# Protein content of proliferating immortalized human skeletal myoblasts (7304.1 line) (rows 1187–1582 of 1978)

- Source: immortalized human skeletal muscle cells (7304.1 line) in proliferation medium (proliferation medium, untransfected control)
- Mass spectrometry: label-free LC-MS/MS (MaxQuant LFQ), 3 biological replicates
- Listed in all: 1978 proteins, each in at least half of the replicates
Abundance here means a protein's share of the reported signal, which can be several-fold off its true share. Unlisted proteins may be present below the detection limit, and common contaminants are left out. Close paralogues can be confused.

gene	description	amount (ppm)
U2AF2	Splicing factor U2AF 65 kDa subunit	50
PCNP	PEST proteolytic signal-containing nuclear protein	50
MTSS2	Protein MTSS 2	50
UMPS	Uridine 5'-monophosphate synthase	50
PSMF1	Proteasome inhibitor PI31 subunit	50
SMARCC2	SWI/SNF complex subunit SMARCC2	50
TGFBI	Transforming growth factor-beta-induced protein ig-h3	49
GLOD4	Glyoxalase domain-containing protein 4	49
BAG6	Large proline-rich protein BAG6	49
ZC3H15	Zinc finger CCCH domain-containing protein 15	49
RRM2	Ribonucleoside-diphosphate reductase subunit M2	49
MYBPH	Myosin-binding protein H	49
NUDCD1	NudC domain-containing protein 1	49
GPX7	Glutathione peroxidase 7	49
RPRD1B	Regulation of nuclear pre-mRNA domain-containing protein 1B	48
LMAN2	Vesicular integral-membrane protein VIP36	48
ARFGAP3	ADP-ribosylation factor GTPase-activating protein 3	48
UBXN1	UBX domain-containing protein 1	48
ISOC2	Isochorismatase domain-containing protein 2	48
RCN2	Reticulocalbin-2	48
PDHA1	Pyruvate dehydrogenase E1 component subunit alpha, somatic form, mitochondrial	48
CUL1	Cullin-1	48
NT5DC3	5'-nucleotidase domain-containing protein 3	48
PITPNB	Phosphatidylinositol transfer protein beta isoform	48
NUP155	Nuclear pore complex protein Nup155	48
SNX12	Sorting nexin-12	47
AP2S1	AP-2 complex subunit sigma	47
WASF2	Actin-binding protein WASF2	47
BZW2	eIF5-mimic protein 1	47
SRSF2	Serine/arginine-rich splicing factor 2	47
ARHGEF18	Rho guanine nucleotide exchange factor 18	47
LRPAP1	Alpha-2-macroglobulin receptor-associated protein	47
TMED7	Transmembrane emp24 domain-containing protein 7	47
AHCYL2	Adenosylhomocysteinase 3	47
VAMP3	Vesicle-associated membrane protein 3	46
HK2	Hexokinase-2	46
AIP	AH receptor-interacting protein	46
HSDL2	Hydroxysteroid dehydrogenase-like protein 2	46
MAP1LC3B/MAP1LC3B2	Microtubule-associated protein 1 light chain 3 beta	46
NRDC	Nardilysin	46
NCEH1	Neutral cholesterol ester hydrolase 1	46
GGT5	Glutathione hydrolase 5 proenzyme	45
LMNB1	Lamin-B1	45
CHMP5	Charged multivesicular body protein 5	45
HDHD5	Haloacid dehalogenase-like hydrolase domain-containing 5	45
SNRPA	U1 small nuclear ribonucleoprotein A	45
PRPS1/PRPS1L1	Ribose-phosphate pyrophosphokinase 1	44
RAD23A	UV excision repair protein RAD23 homolog A	44
PSPC1	Paraspeckle component 1	44
EMD	Emerin	44
RPS6KA3	Ribosomal protein S6 kinase alpha-3	44
TNNT2	Troponin T, cardiac muscle	44
AASDHPPT	L-aminoadipate-semialdehyde dehydrogenase-phosphopantetheinyl transferase	44
LYPLA1	Acyl-protein thioesterase 1	44
TCEA1	Transcription elongation factor A protein 1	44
EIF2A	Eukaryotic translation initiation factor 2A	44
DST	Dystonin	44
COX4I1	Cytochrome c oxidase subunit 4 isoform 1, mitochondrial	44
DIABLO	Diablo IAP-binding mitochondrial protein	44
CLINT1	Clathrin interactor 1	43
CLASP1	CLIP-associating protein 1	43
PTGR1	Prostaglandin reductase 1	43
ELOB	Elongin-B	43
CLTB	Clathrin light chain B	43
YKT6	Synaptobrevin homolog YKT6	42
CAMK2D	Calcium/calmodulin-dependent protein kinase type II subunit delta	42
METAP2	Methionine aminopeptidase 2	42
RIC8A	Chaperone Ric-8A	42
SMC4	Structural maintenance of chromosomes protein 4	42
CPOX	Oxygen-dependent coproporphyrinogen-III oxidase, mitochondrial	42
DPYSL3	Dihydropyrimidinase-related protein 3	42
RFTN1	Raftlin	42
CPSF7	Cleavage and polyadenylation specificity factor subunit 7	42
SMCHD1	Structural maintenance of chromosomes flexible hinge domain-containing protein 1	42
AP3S1	AP-3 complex subunit sigma-1	41
SLK	STE20-like serine/threonine-protein kinase	41
P3H3	Prolyl 3-hydroxylase 3	41
CHD4	Chromodomain-helicase-DNA-binding protein 4	41
EEF1E1	Eukaryotic translation elongation factor 1 epsilon-1	41
DHFR	Dihydrofolate reductase	41
H2AZ2/H2AZ1	Histone H2A.V	41
NUP88	Nuclear pore complex protein Nup88	41
CBX5	Chromobox protein homolog 5	41
PRPF31	U4/U6 small nuclear ribonucleoprotein Prp31	41
GMPPB	Mannose-1-phosphate guanylyltransferase catalytic subunit beta	41
COX5B	Cytochrome c oxidase subunit 5B, mitochondrial	40
UBLCP1	Ubiquitin-like domain-containing CTD phosphatase 1	40
UBE2V2	Ubiquitin-conjugating enzyme E2 variant 2	40
HECTD1	E3 ubiquitin-protein ligase HECTD1	40
RTN3	Reticulon-3	40
RAB5B	Ras-related protein Rab-5B	40
GRPEL1	GrpE protein homolog 1, mitochondrial	40
LETM1	Mitochondrial proton/calcium exchanger protein	40
QDPR	Dihydropteridine reductase	40
YAP1	Transcriptional coactivator YAP1	40
PON2	Serum paraoxonase/arylesterase 2	40
FNTA	Protein farnesyltransferase/geranylgeranyltransferase type-1 subunit alpha	40
ACBD3	Golgi resident protein GCP60	40
TIGAR	Fructose-2,6-bisphosphatase TIGAR	39
THRAP3	Thyroid hormone receptor-associated protein 3	39
SURF4	Surfeit locus protein 4	39
SLC7A5	Large neutral amino acids transporter small subunit 1	39
NAPRT	Nicotinate phosphoribosyltransferase	39
TRIM25	E3 ubiquitin/ISG15 ligase TRIM25	39
GSK3B	Glycogen synthase kinase-3 beta	39
ARL6IP5	PRA1 family protein 3	39
NDUFS1	NADH-ubiquinone oxidoreductase 75 kDa subunit, mitochondrial	38
NEK9	Serine/threonine-protein kinase Nek9	38
PGM2L1	Glucose 1,6-bisphosphate synthase	38
MPI	Mannose-6-phosphate isomerase	38
GOLT1B	Vesicle transport protein GOT1B	38
SUN2	SUN domain-containing protein 2	38
PMPCA	Mitochondrial-processing peptidase subunit alpha	38
HNRNPUL1	Heterogeneous nuclear ribonucleoprotein U-like protein 1	38
PDS5B	Sister chromatid cohesion protein PDS5 homolog B	38
FSTL1	Follistatin-related protein 1	37
GPX4	Phospholipid hydroperoxide glutathione peroxidase GPX4	37
IRGQ	Immunity-related GTPase family Q protein	37
EWSR1	RNA-binding protein EWS	37
NIPSNAP1	Protein NipSnap homolog 1	37
IGF2BP1	Insulin-like growth factor 2 mRNA-binding protein 1	37
RALB	Ras-related protein Ral-B	37
MARCKSL1	MARCKS-related protein	37
CDK6	Cyclin-dependent kinase 6	37
RAB21	Ras-related protein Rab-21	37
ADRM1	Proteasomal ubiquitin receptor ADRM1	37
ATP6V1E1	V-type proton ATPase subunit E 1	37
MYG1	MYG1 exonuclease	37
NUCKS1	Nuclear ubiquitous casein and cyclin-dependent kinase substrate 1	37
HM13	Signal peptide peptidase	37
PRPSAP2	Phosphoribosyl pyrophosphate synthase-associated protein 2	37
PIGS	GPI-anchor transamidase component PIGS	37
SMC2	Structural maintenance of chromosomes protein 2	37
C11orf54	Ester hydrolase C11orf54	37
HTRA1	Serine protease HTRA1	37
MLEC	Malectin	36
DNAJC7	DnaJ homolog subfamily C member 7	36
NQO1	NAD(P)H dehydrogenase [quinone] 1	36
CNP	2',3'-cyclic-nucleotide 3'-phosphodiesterase	36
TRAM1	Translocating chain-associated membrane protein 1	36
CLNS1A	Methylosome subunit pICln	36
PTRH2	Peptidyl-tRNA hydrolase 2, mitochondrial	36
BLVRB	Flavin reductase (NADPH)	36
PLAA	Phospholipase A-2-activating protein	36
UROD	Uroporphyrinogen decarboxylase	35
CTSZ	Cathepsin Z	35
SART3	Spliceosome associated factor 3, U4/U6 recycling protein	35
SAA1/SAA2	Serum amyloid A-1 protein	35
DDRGK1	DDRGK domain-containing protein 1	35
DNAJC3	DnaJ homolog subfamily C member 3	35
XRN2	5'-3' exoribonuclease 2	35
CRKL	Crk-like protein	35
CDH13	Cadherin-13	35
ERAP1	Endoplasmic reticulum aminopeptidase 1	35
TECR	Very-long-chain enoyl-CoA reductase	34
TSNAX	Translin-associated protein X	34
PRPF19	Pre-mRNA-processing factor 19	34
GPC1	Glypican-1	34
NUCB2	Nucleobindin-2	34
UBFD1	Ubiquitin domain-containing protein UBFD1	34
RTCA	RNA 3'-terminal phosphate cyclase	34
MAP2K2	Dual specificity mitogen-activated protein kinase kinase 2	34
GSTM3	Glutathione S-transferase Mu 3	34
TOLLIP	Toll-interacting protein	34
GNAI2	Guanine nucleotide-binding protein G(i) subunit alpha-2	34
SEC24A	Protein transport protein Sec24A	33
PARP4	Protein mono-ADP-ribosyltransferase PARP4	33
NRP1	Neuropilin-1	33
CUL2	Cullin-2	33
LAMB2	Laminin subunit beta-2	33
SEC11A	Signal peptidase complex catalytic subunit SEC11A	33
ACADM	Medium-chain specific acyl-CoA dehydrogenase, mitochondrial	33
ACTR1B	Beta-centractin	33
TNNI1	Troponin I, slow skeletal muscle	33
ILKAP	Integrin-linked kinase-associated serine/threonine phosphatase 2C	33
PRKAA1	5'-AMP-activated protein kinase catalytic subunit alpha-1	33
SACS	Sacsin	33
DDX21	Nucleolar RNA helicase 2	33
SAR1B	Small COPII coat GTPase SAR1B	33
CNOT1	CCR4-NOT transcription complex subunit 1	33
SNX2	Sorting nexin-2	33
CHORDC1	Cysteine and histidine-rich domain-containing protein 1	33
MAP2K3	Dual specificity mitogen-activated protein kinase kinase 3	33
IGF2	Insulin-like growth factor 2	33
CDC42BPB	Serine/threonine-protein kinase MRCK beta	33
HP1BP3	Heterochromatin protein 1-binding protein 3	33
PDS5A	Sister chromatid cohesion protein PDS5 homolog A	33
HDAC2	Histone deacetylase 2	32
TXNDC12	Thioredoxin domain-containing protein 12	32
TUBG1/TUBG2	Tubulin gamma-1 chain	32
ATXN2L	Ataxin-2-like protein	32
PEPD	Xaa-Pro dipeptidase	32
BDH2	Dehydrogenase/reductase SDR family member 6	32
CRYZ	Quinone oxidoreductase	32
RPA3	Replication protein A 14 kDa subunit	32
SPAG9	C-Jun-amino-terminal kinase-interacting protein 4	32
PMPCB	Mitochondrial-processing peptidase subunit beta	32
FAM50A	Protein FAM50A	32
TUBB2B	Tubulin beta-2B chain	31
SYAP1	Synapse-associated protein 1	31
TRIO	Triple functional domain protein	31
PIP4K2A	Phosphatidylinositol 5-phosphate 4-kinase type-2 alpha	31
GMPPA	Mannose-1-phosphate guanylyltransferase regulatory subunit alpha	31
NIPSNAP3A	Protein NipSnap homolog 3A	31
GNA11	Guanine nucleotide-binding protein subunit alpha-11	31
DLAT	Dihydrolipoyllysine-residue acetyltransferase component of pyruvate dehydrogenase complex, mitochondrial	31
COPS7A	COP9 signalosome complex subunit 7a	31
SH3BGRL	Adapter SH3BGRL	31
GNL1	Guanine nucleotide-binding protein-like 1	31
SEC16A	Protein transport protein Sec16A	31
PBK	Lymphokine-activated killer T-cell-originated protein kinase	31
PPA2	Inorganic pyrophosphatase 2, mitochondrial	31
PFKM	ATP-dependent 6-phosphofructokinase, muscle type	31
TTLL12	Tubulin--tyrosine ligase-like protein 12	31
DKC1	H/ACA ribonucleoprotein complex subunit DKC1	31
PPIL1	Peptidyl-prolyl cis-trans isomerase-like 1	31
SRSF11	Serine/arginine-rich splicing factor 11	30
PURB	Transcriptional regulator protein Pur-beta	30
ASAP2	Arf-GAP with SH3 domain, ANK repeat and PH domain-containing protein 2	30
TMEM33	Transmembrane protein 33	30
TOMM70	Mitochondrial import receptor subunit TOM70	30
MAN2B1	Lysosomal alpha-mannosidase	30
SH3PXD2B	SH3 and PX domain-containing protein 2B	30
GTF2F2	General transcription factor IIF subunit 2	30
WASHC2A	WASH complex subunit 2A	30
ARMT1	Damage-control phosphatase ARMT1	30
CIRBP	Cold-inducible RNA-binding protein	30
IDH3A	Isocitrate dehydrogenase [NAD] subunit alpha, mitochondrial	30
SRRM1	Serine/arginine repetitive matrix protein 1	29
SRSF4	Serine/arginine-rich splicing factor 4	29
WDR77	Methylosome protein WDR77	29
STOML2	Stomatin-like protein 2, mitochondrial	29
HSPBP1	Hsp70-binding protein 1	29
RBM4	RNA-binding protein 4	29
PSAP	Prosaposin	29
LANCL2	LanC-like protein 2	29
SRR	Serine racemase	29
HNRNPLL	Heterogeneous nuclear ribonucleoprotein L-like	29
NNT	NAD(P) transhydrogenase, mitochondrial	29
CRK	Adapter molecule crk	29
CD82	CD82 antigen	29
KIF2A	Kinesin-like protein KIF2A	29
TIMM50	Mitochondrial import inner membrane translocase subunit TIM50	29
HNRNPH3	Heterogeneous nuclear ribonucleoprotein H3	29
ARFIP1	Arfaptin-1	29
Q6ZSR9	Uncharacterized protein FLJ45252	29
COMMD3	COMM domain-containing protein 3	29
DYSF	Dysferlin	29
TRIP10	Cdc42-interacting protein 4	29
UTRN	Utrophin	28
OSTF1	Osteoclast-stimulating factor 1	28
IDE	Insulin-degrading enzyme	28
COASY	Bifunctional coenzyme A synthase	28
ENAH	Protein enabled homolog	28
MMS19	MMS19 nucleotide excision repair protein homolog	28
UBA3	NEDD8-activating enzyme E1 catalytic subunit	28
SFXN3	Sideroflexin-3	28
MSH2	DNA mismatch repair protein Msh2	28
SUPT5H	Transcription elongation factor SPT5	27
HACD3	Very-long-chain (3R)-3-hydroxyacyl-CoA dehydratase 3	27
MSH6	DNA mismatch repair protein Msh6	27
CSNK2B	Casein kinase II subunit beta	27
NSDHL	Sterol-4-alpha-carboxylate 3-dehydrogenase, decarboxylating	27
ARFGAP2	ADP-ribosylation factor GTPase-activating protein 2	27
TNS1	Tensin-1	27
PAIP1	Polyadenylate-binding protein-interacting protein 1	27
KIF13B	Kinesin-like protein KIF13B	27
LSM1	U6 snRNA-associated Sm-like protein LSm1	27
FAM162A	Protein FAM162A	27
WASHC4	WASH complex subunit 4	27
MCRIP1	Mapk-regulated corepressor-interacting protein 1	27
TCERG1	Transcription elongation regulator 1	27
FAHD1	Oxaloacetate tautomerase FAHD1, mitochondrial	27
LMNB2	Lamin-B2	27
MAP1S	Microtubule-associated protein 1S	27
PFDN6	Prefoldin subunit 6	27
RAB5A	Ras-related protein Rab-5A	27
GAMT	Guanidinoacetate N-methyltransferase	27
NUP98	Nuclear pore complex protein Nup98-Nup96	27
DERA	Deoxyribose-phosphate aldolase	26
CIAO2B	Cytosolic iron-sulfur assembly component 2B	26
RBM25	RNA-binding protein 25	26
KYAT3	Kynurenine--oxoglutarate transaminase 3	26
STRN3	Striatin-3	26
SDF2L1	Stromal cell-derived factor 2-like protein 1	26
FIS1	Mitochondrial fission 1 protein	26
SORBS3	Vinexin	26
KPNA6/KPNA5	Importin subunit alpha-7	26
MMUT	Methylmalonyl-CoA mutase, mitochondrial	26
VPS28	Vacuolar protein sorting-associated protein 28 homolog	26
TRNT1	CCA tRNA nucleotidyltransferase 1, mitochondrial	26
SRP19	Signal recognition particle 19 kDa protein	26
JAGN1	Protein jagunal homolog 1	26
PLPBP	Pyridoxal phosphate homeostasis protein	26
ABCF3	ATP-binding cassette sub-family F member 3	26
CHID1	Chitinase domain-containing protein 1	26
ILVBL	2-hydroxyacyl-CoA lyase 2	26
PYCR2	Pyrroline-5-carboxylate reductase 2	25
TBC1D13	TBC1 domain family member 13	25
DCTD	Deoxycytidylate deaminase	25
MPST	3-mercaptopyruvate sulfurtransferase	25
WASHC5	WASH complex subunit 5	25
COPG2	Coatomer subunit gamma-2	25
KGD4	Alpha-ketoglutarate dehydrogenase component 4	25
PTTG1IP	Pituitary tumor-transforming gene 1 protein-interacting protein	25
SNX27	Sorting nexin-27	25
TOM1	Target of Myb1 membrane trafficking protein	25
VPS29	Vacuolar protein sorting-associated protein 29	25
CUL5	Cullin-5	25
COL6A2	Collagen alpha-2(VI) chain	25
APPL1	DCC-interacting protein 13-alpha	25
ADAR	Double-stranded RNA-specific adenosine deaminase	25
STT3B	Dolichyl-diphosphooligosaccharide--protein glycosyltransferase subunit STT3B	25
ENOPH1	Enolase-phosphatase E1	25
PIN4	Peptidyl-prolyl cis-trans isomerase NIMA-interacting 4	25
TRIP13	Pachytene checkpoint protein 2 homolog	25
ANKFY1	Rabankyrin-5	25
TRAPPC3	Trafficking protein particle complex subunit 3	25
HIBCH	3-hydroxyisobutyryl-CoA hydrolase, mitochondrial	25
RHOG	Rho-related GTP-binding protein RhoG	25
LAMA2	Laminin subunit alpha-2	25
PPID	Peptidyl-prolyl cis-trans isomerase D	25
NOP56	Nucleolar protein 56	24
TFCP2	Alpha-globin transcription factor CP2	24
ARL2	ADP-ribosylation factor-like protein 2	24
P3H4	Endoplasmic reticulum protein SC65	24
UCHL5	Ubiquitin carboxyl-terminal hydrolase isozyme L5	24
TIMM44	Mitochondrial import inner membrane translocase subunit TIM44	24
TUBA1C	Tubulin alpha-1C chain	24
TMA7	Translation machinery-associated protein 7	24
TM9SF3	Transmembrane 9 superfamily member 3	24
NXF1	Nuclear RNA export factor 1	24
GRSF1	G-rich sequence factor 1	24
NUP133	Nuclear pore complex protein Nup133	24
NAXE	NAD(P)H-hydrate epimerase	24
LRRC17	Leucine-rich repeat-containing protein 17	24
USP15	Ubiquitin carboxyl-terminal hydrolase 15	24
MYBBP1A	Myb-binding protein 1A	24
PBXIP1	Pre-B-cell leukemia transcription factor-interacting protein 1	24
NHLRC2	NHL repeat-containing protein 2	24
DTD1	D-aminoacyl-tRNA deacylase 1	24
ADD3	Gamma-adducin	23
SPCS3	Signal peptidase complex subunit 3	23
DNAJB1	DnaJ homolog subfamily B member 1	23
EPS15L1	Epidermal growth factor receptor substrate 15-like 1	23
NIF3L1	NIF3-like protein 1	23
GNPNAT1	Glucosamine 6-phosphate N-acetyltransferase	23
GLRX5	Glutaredoxin-related protein 5, mitochondrial	23
HNRNPH2	Heterogeneous nuclear ribonucleoprotein H2	23
HGS	Hepatocyte growth factor-regulated tyrosine kinase substrate	23
PBDC1	Protein PBDC1	23
TGFB1I1	Transforming growth factor beta-1-induced transcript 1 protein	23
SPCS2	Signal peptidase complex subunit 2	23
CHMP4A	Charged multivesicular body protein 4a	23
AKT1	RAC-alpha serine/threonine-protein kinase	23
CCDC50	Coiled-coil domain-containing protein 50	23
MFGE8	Lactadherin	23
VPS25	Vacuolar protein-sorting-associated protein 25	23
ARFGAP1	ADP-ribosylation factor GTPase-activating protein 1	23
NUP35	Nucleoporin NUP35	23
DDX42	ATP-dependent RNA helicase DDX42	23
PCYT1A	Choline-phosphate cytidylyltransferase A	23
NAPG	Gamma-soluble NSF attachment protein	23
IGF2BP3	Insulin-like growth factor 2 mRNA-binding protein 3	22
MGAT1	Alpha-1,3-mannosyl-glycoprotein 2-beta-N-acetylglucosaminyltransferase	22
PITPNA	Phosphatidylinositol transfer protein alpha isoform	22
LSS	Lanosterol synthase	22
SLC25A24	Mitochondrial adenyl nucleotide antiporter SLC25A24	22
ALG2	Alpha-1,3/1,6-mannosyltransferase ALG2	22
THUMPD1	THUMP domain-containing protein 1	22
DDAH1	N(G),N(G)-dimethylarginine dimethylaminohydrolase 1	22
NOP58	Nucleolar protein 58	22
CCND3	G1/S-specific cyclin-D3	22
LRRC40	Leucine-rich repeat-containing protein 40	22
HOOK3	Protein Hook homolog 3	22
PPIF	Peptidyl-prolyl cis-trans isomerase F, mitochondrial	22
GFUS	GDP-L-fucose synthase	22
PDCD10	Programmed cell death protein 10	22
NUDCD2	NudC domain-containing protein 2	22
NPLOC4	Nuclear protein localization protein 4 homolog	22
DCAKD	Dephospho-CoA kinase domain-containing protein	22
UBXN4	UBX domain-containing protein 4	22
MRPL15	Large ribosomal subunit protein uL15m	22
EXOC4	Exocyst complex component 4	22
TLN2	Talin-2	22
DNAAF5	Dynein axonemal assembly factor 5	22
DAG1	Dystroglycan 1	22
BID	BH3-interacting domain death agonist	21
DNPEP	Aspartyl aminopeptidase	21
TRIP6	Thyroid receptor-interacting protein 6	21
GTF2F1	General transcription factor IIF subunit 1	21
ALDH16A1	Aldehyde dehydrogenase family 16 member A1	21
SEPTIN8	Septin-8	21
LAMTOR1	Ragulator complex protein LAMTOR1	21
FAM98B	Protein FAM98B	21
RAB23	Ras-related protein Rab-23	21